**Copa, Coatomer subunit alpha, Cricetulus griseus**

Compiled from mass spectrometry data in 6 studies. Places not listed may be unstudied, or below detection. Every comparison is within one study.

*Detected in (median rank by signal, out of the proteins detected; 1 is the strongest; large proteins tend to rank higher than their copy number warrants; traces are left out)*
CHO-K1GS cells  rank 140 of 4700 (1 study)
CHO-K1 cells  rank 160 of 3700 (4 studies, 110 to 460)
CHO cells  rank 440 of 1100 (1 study)

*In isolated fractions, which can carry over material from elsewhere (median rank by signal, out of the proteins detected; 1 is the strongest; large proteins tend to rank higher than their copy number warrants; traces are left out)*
CHO cells, culture medium  rank 390 of 1400 (1 study)